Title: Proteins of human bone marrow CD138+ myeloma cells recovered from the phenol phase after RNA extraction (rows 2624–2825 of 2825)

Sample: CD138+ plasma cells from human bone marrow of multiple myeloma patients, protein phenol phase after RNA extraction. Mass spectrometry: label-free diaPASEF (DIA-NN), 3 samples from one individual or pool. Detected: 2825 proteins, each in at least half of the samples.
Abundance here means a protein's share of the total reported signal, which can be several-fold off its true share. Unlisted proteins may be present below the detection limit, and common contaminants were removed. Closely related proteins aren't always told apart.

2624. RING1 and YY1-binding protein (RYBP)  20 ppm
2625. Formylglycine-generating enzyme (SUMF1)  20 ppm
2626. RNA-binding protein RO60 (RO60)  20 ppm
2627. Alpha-1,6-mannosyl-glycoprotein 2-beta-N-acetylglucosaminyltransferase (MGAT2)  20 ppm
2628. 5'-nucleotidase domain-containing protein 1 (NT5DC1)  20 ppm
2629. Kanadaptin (SLC4A1AP)  20 ppm
2630. RNA cytosine C(5)-methyltransferase NSUN2 (NSUN2)  20 ppm
2631. Tyrosine-protein kinase BTK (BTK)  20 ppm
2632. Malonate--CoA ligase ACSF3, mitochondrial (ACSF3)  20 ppm
2633. Holocytochrome c-type synthase (HCCS)  20 ppm
2634. General transcription factor 3C polypeptide 5 (GTF3C5)  20 ppm
2635. COP9 signalosome complex subunit 7b (COPS7B)  20 ppm
2636. Microtubule-associated protein 2 (MAP2)  20 ppm
2637. Polypeptide N-acetylgalactosaminyltransferase 1 (GALNT1)  19 ppm
2638. Splicing factor Cactin (CACTIN)  19 ppm
2639. Cyclin-dependent kinase inhibitor 1B (CDKN1B)  19 ppm
2640. ADP/ATP translocase 3 (SLC25A6)  19 ppm
2641. Dynamin-2 (DNM2)  19 ppm
2642. Tumor necrosis factor receptor superfamily member 17 (TNFRSF17)  19 ppm
2643. Cytoplasmic 60S subunit biogenesis factor ZNF622 (ZNF622)  19 ppm
2644. MAP7 domain-containing protein 1 (MAP7D1)  19 ppm
2645. AP2-associated protein kinase 1 (AAK1)  19 ppm
2646. 5-taurinomethyluridine-[tRNA] synthase subunit GTPB3, mitochondrial (GTPBP3)  19 ppm
2647. Activity-dependent neuroprotector homeobox protein (ADNP)  19 ppm
2648. RNA-binding protein 8A (RBM8A)  19 ppm
2649. E3 ubiquitin-protein ligase BRE1A (RNF20)  19 ppm
2650. Protein S100-P (S100P)  19 ppm
2651. Striatin-4 (STRN4)  19 ppm
2652. Myosin-4 (MYH4)  19 ppm
2653. N-acetylgalactosamine-6-sulfatase (GALNS)  18 ppm
2654. Ena/VASP-like protein (EVL)  18 ppm
2655. Something about silencing protein 10 (UTP3)  18 ppm
2656. TRAF-type zinc finger domain-containing protein 1 (TRAFD1)  18 ppm
2657. Probable gluconokinase (IDNK)  18 ppm
2658. Probable ATP-dependent RNA helicase DDX52 (DDX52)  18 ppm
2659. Leucine-rich repeat-containing protein 41 (LRRC41)  18 ppm
2660. Linker for activation of T-cells family member 2 (LAT2)  18 ppm
2661. RNA-binding protein 45 (RBM45)  18 ppm
2662. Ribose-phosphate pyrophosphokinase 2 (PRPS2)  18 ppm
2663. E1A-binding protein p400 (EP400)  18 ppm
2664. Cystathionine beta-synthase (CBS)  18 ppm
2665. Epithelial splicing regulatory protein 1 (ESRP1)  18 ppm
2666. Interleukin-1 receptor-associated kinase 4 (IRAK4)  18 ppm
2667. Nuclear factor NF-kappa-B p100 subunit (NFKB2)  18 ppm
2668. BLOC-1-related complex subunit 6 (BORCS6)  18 ppm
2669. Ubiquitin conjugation factor E4 B (UBE4B)  18 ppm
2670. Mitogen-activated protein kinase kinase kinase kinase 1 (MAP4K1)  18 ppm
2671. Peroxisomal membrane protein PEX14 (PEX14)  18 ppm
2672. Beclin-1 (BECN1)  18 ppm
2673. GATOR2 complex protein MIOS (MIOS)  18 ppm
2674. Serine/threonine-protein phosphatase 4 regulatory subunit 2 (PPP4R2)  18 ppm
2675. Beta-catenin-like protein 1 (CTNNBL1)  18 ppm
2676. P-selectin (SELP)  18 ppm
2677. Remodeling and spacing factor 1 (RSF1)  18 ppm
2678. Pre-mRNA-processing factor 17 (CDC40)  18 ppm
2679. Golgin subfamily A member 1 (GOLGA1)  17 ppm
2680. Transmembrane protein 209 (TMEM209)  17 ppm
2681. Integrator complex subunit 13 (INTS13)  17 ppm
2682. Dynactin subunit 4 (DCTN4)  17 ppm
2683. Zinc finger protein 185 (ZNF185)  17 ppm
2684. mRNA-decapping enzyme 1A (DCP1A)  17 ppm
2685. Phosphatidylinositol 4-kinase beta (PI4KB)  17 ppm
2686. Nuclear receptor corepressor 1 (NCOR1)  17 ppm
2687. Ensconsin (MAP7)  17 ppm
2688. PHD finger protein 3 (PHF3)  17 ppm
2689. Long-chain fatty acid transport protein 4 (SLC27A4)  17 ppm
2690. NFATC2-interacting protein (NFATC2IP)  17 ppm
2691. tRNA N6-adenosine threonylcarbamoyltransferase (OSGEP)  17 ppm
2692. Glutamyl-tRNA(Gln) amidotransferase subunit C, mitochondrial (GATC)  17 ppm
2693. Complement C1r subcomponent (C1R)  17 ppm
2694. Zinc finger protein 330 (ZNF330)  17 ppm
2695. Protein unc-13 homolog D (UNC13D)  17 ppm
2696. La-related protein 4 (LARP4)  17 ppm
2697. Ribonuclease P protein subunit p25 (RPP25)  17 ppm
2698. Iron-sulfur cluster co-chaperone protein HscB (HSCB)  17 ppm
2699. ATP-dependent RNA helicase DDX24 (DDX24)  17 ppm
2700. Xaa-Pro dipeptidase (PEPD)  17 ppm
2701. UPF0598 protein C8orf82 (C8orf82)  17 ppm
2702. Protein phosphatase 1 regulatory subunit 14B (PPP1R14B)  16 ppm
2703. Mitotic checkpoint protein BUB3 (BUB3)  16 ppm
2704. Colorectal mutant cancer protein (MCC)  16 ppm
2705. Adapter SH3BGRL (SH3BGRL)  16 ppm
2706. ADP-ribose glycohydrolase OARD1 (OARD1)  16 ppm
2707. Farnesyl pyrophosphate synthase (FDPS)  16 ppm
2708. Exportin-2 (CSE1L)  16 ppm
2709. N-acylethanolamine-hydrolyzing acid amidase (NAAA)  16 ppm
2710. Golgi phosphoprotein 3-like (GOLPH3L)  16 ppm
2711. Sentrin-specific protease 7 (SENP7)  16 ppm
2712. Mediator of RNA polymerase II transcription subunit 15 (MED15)  16 ppm
2713. Protein Hook homolog 1 (HOOK1)  16 ppm
2714. WD repeat-containing protein 70 (WDR70)  16 ppm
2715. MAP/microtubule affinity-regulating kinase 3 (MARK3)  16 ppm
2716. Vacuolar protein sorting-associated protein 37A (VPS37A)  16 ppm
2717. COMM domain-containing protein 8 (COMMD8)  16 ppm
2718. Small ribosomal subunit protein bS16m (MRPS16)  16 ppm
2719. Nucleolar protein 8 (NOL8)  16 ppm
2720. Regulator of nonsense transcripts 3B (UPF3B)  16 ppm
2721. Zinc-regulated GTPase metalloprotein activator 1B (ZNG1B)  16 ppm
2722. tRNA (guanine(27)-N(2))-dimethyltransferase (TRMT1L)  16 ppm
2723. Transcription elongation factor A protein-like 4 (TCEAL4)  15 ppm
2724. RNA-binding protein 5 (RBM5)  15 ppm
2725. Proteasome adapter and scaffold protein ECM29 (ECPAS)  15 ppm
2726. Protein HEXIM1 (HEXIM1)  15 ppm
2727. Semaphorin-4A (SEMA4A)  15 ppm
2728. Uncharacterized protein KIAA1143 (KIAA1143)  15 ppm
2729. Bifunctional coenzyme A synthase (COASY)  15 ppm
2730. Syntaxin-18 (STX18)  15 ppm
2731. Retinol dehydrogenase 13 (RDH13)  15 ppm
2732. Leukocyte receptor cluster member 1 (LENG1)  15 ppm
2733. Beta-adrenergic receptor kinase 1 (GRK2)  15 ppm
2734. Liprin-alpha-3 (PPFIA3)  15 ppm
2735. Myotubularin-related protein 5 (SBF1)  15 ppm
2736. Vitamin D-binding protein (GC)  15 ppm
2737. StAR-related lipid transfer protein 5 (STARD5)  15 ppm
2738. Zinc finger protein 512B (ZNF512B)  15 ppm
2739. 26S proteasome non-ATPase regulatory subunit 12 (PSMD12)  15 ppm
2740. Sharpin (SHARPIN)  15 ppm
2741. Nexilin (NEXN)  15 ppm
2742. Eukaryotic initiation factor 4A-III (EIF4A3)  15 ppm
2743. Solute carrier family 2, facilitated glucose transporter member 3 (SLC2A3)  15 ppm
2744. Long-chain fatty acid transport protein 1 (SLC27A1)  15 ppm
2745. Kinesin-like protein KIF21A (KIF21A)  15 ppm
2746. Caspase recruitment domain-containing protein 19 (CARD19)  15 ppm
2747. Drebrin (DBN1)  15 ppm
2748. Conserved oligomeric Golgi complex subunit 2 (COG2)  14 ppm
2749. Twinfilin-1 (TWF1)  14 ppm
2750. Nipped-B-like protein (NIPBL)  14 ppm
2751. Histidine-rich glycoprotein (HRG)  14 ppm
2752. Guanylate-binding protein 1 (GBP1)  14 ppm
2753. Apolipoprotein B receptor (APOBR)  14 ppm
2754. N-acetyltaurine hydrolase (PTER)  14 ppm
2755. Caspase-4 (CASP4)  14 ppm
2756. Phospholipase B-like 1 (PLBD1)  14 ppm
2757. RING finger protein 214 (RNF214)  14 ppm
2758. Serine/threonine-protein kinase MARK2 (MARK2)  14 ppm
2759. Smoothelin (SMTN)  14 ppm
2760. Ubiquitin carboxyl-terminal hydrolase 9X (USP9X)  14 ppm
2761. PPP2R1A-PPP2R2A-interacting phosphatase regulator 1 (PABIR1)  14 ppm
2762. Distal membrane-arm assembly complex protein 2 (DMAC2)  14 ppm
2763. Trophoblast glycoprotein (TPBG)  14 ppm
2764. 116 kDa U5 small nuclear ribonucleoprotein component (EFTUD2)  13 ppm
2765. Probable bifunctional dTTP/UTP pyrophosphatase/methyltransferase protein (ASMTL)  13 ppm
2766. Myosin-11 (MYH11)  13 ppm
2767. Helicase SRCAP (SRCAP)  13 ppm
2768. Nuclear receptor corepressor 2 (NCOR2)  13 ppm
2769. Peroxisomal acyl-coenzyme A oxidase 1 (ACOX1)  13 ppm
2770. DDB1- and CUL4-associated factor 1 (DCAF1)  13 ppm
2771. Protein TASOR (TASOR)  13 ppm
2772. ER membrane protein complex subunit 4 (EMC4)  13 ppm
2773. Band 4.1-like protein 2 (EPB41L2)  13 ppm
2774. Rab GTPase-activating protein 1 (RABGAP1)  13 ppm
2775. Propionyl-CoA carboxylase alpha chain, mitochondrial (PCCA)  13 ppm
2776. Aminopeptidase B (RNPEP)  13 ppm
2777. INO80 complex subunit C (INO80C)  13 ppm
2778. Splicing factor YJU2 (YJU2)  13 ppm
2779. DENN domain-containing protein 1C (DENND1C)  13 ppm
2780. Mitochondrial adenyl nucleotide antiporter SLC25A24 (SLC25A24)  13 ppm
2781. Activating signal cointegrator 1 complex subunit 3 (ASCC3)  13 ppm
2782. Spectrin alpha chain, erythrocytic 1 (SPTA1)  12 ppm
2783. Zinc finger MYM-type protein 3 (ZMYM3)  12 ppm
2784. Cell growth regulator with EF hand domain protein 1 (CGREF1)  12 ppm
2785. Pre-mRNA-processing-splicing factor 8 (PRPF8)  12 ppm
2786. Pleckstrin homology domain-containing family A member 2 (PLEKHA2)  12 ppm
2787. Mini-chromosome maintenance complex-binding protein (MCMBP)  12 ppm
2788. DNA polymerase epsilon subunit 3 (POLE3)  12 ppm
2789. Pseudouridylate synthase 1 homolog (PUS1)  12 ppm
2790. Starch-binding domain-containing protein 1 (STBD1)  12 ppm
2791. Lymphocyte cytosolic protein 2 (LCP2)  12 ppm
2792. Thioredoxin reductase 1, cytoplasmic (TXNRD1)  11 ppm
2793. Snurportin-1 (SNUPN)  11 ppm
2794. Telomeric repeat-binding factor 2 (TERF2)  11 ppm
2795. Type 2 lactosamine alpha-2,3-sialyltransferase (ST3GAL6)  11 ppm
2796. Zinc finger C3HC-type protein 1 (ZC3HC1)  10 ppm
2797. Misshapen-like kinase 1 (MINK1)  10 ppm
2798. Histone acetyltransferase p300 (EP300)  10 ppm
2799. Chloride intracellular channel protein 5 (CLIC5)  10 ppm
2800. Nuclear factor related to kappa-B-binding protein (NFRKB)  10 ppm
2801. Rab9 effector protein with kelch motifs (RABEPK)  10 ppm
2802. Pre-mRNA-splicing factor ATP-dependent RNA helicase PRP16 (DHX38)  10 ppm
2803. Intraflagellar transport protein 27 homolog (IFT27)  10 ppm
2804. Galactosylgalactosylxylosylprotein 3-beta-glucuronosyltransferase 3 (B3GAT3)  9.9 ppm
2805. Prostaglandin E synthase 2 (PTGES2)  9.8 ppm
2806. SLIT-ROBO Rho GTPase-activating protein 2 (SRGAP2)  9.4 ppm
2807. Proline-serine-threonine phosphatase-interacting protein 2 (PSTPIP2)  9.3 ppm
2808. Neutrophil cytosol factor 4 (NCF4)  9.3 ppm
2809. Consortin (CNST)  9.2 ppm
2810. E3 ubiquitin-protein ligase ZFP91 (ZFP91)  8.9 ppm
2811. [Pyruvate dehydrogenase (acetyl-transferring)] kinase isozyme 1, mitochondrial (PDK1)  8.8 ppm
2812. Eukaryotic translation initiation factor 2D (EIF2D)  8.7 ppm
2813. Lymphocyte antigen 6 complex locus protein G6f (LY6G6F)  8.7 ppm
2814. Anaphase-promoting complex subunit CDC26 (CDC26)  8.2 ppm
2815. Sulfotransferase 1A1 (SULT1A1)  8.2 ppm
2816. Eukaryotic translation initiation factor 3 subunit L (EIF3L)  8.1 ppm
2817. Hamartin (TSC1)  7.8 ppm
2818. Armadillo repeat-containing X-linked protein 1 (ARMCX1)  7.8 ppm
2819. Serine/threonine-protein kinase SIK3 (SIK3)  6.9 ppm
2820. Integrator complex subunit 1 (INTS1)  6.7 ppm
2821. Tight junction protein 2 (TJP2)  6.3 ppm
2822. ATPase family gene 2 protein homolog A (AFG2A)  5.8 ppm
2823. Nitric oxide-associated protein 1 (NOA1)  5.7 ppm
2824. Cleavage stimulation factor subunit 3 (CSTF3)  5.5 ppm
2825. Ubiquitin-conjugating enzyme E2 G2 (UBE2G2)  5.5 ppm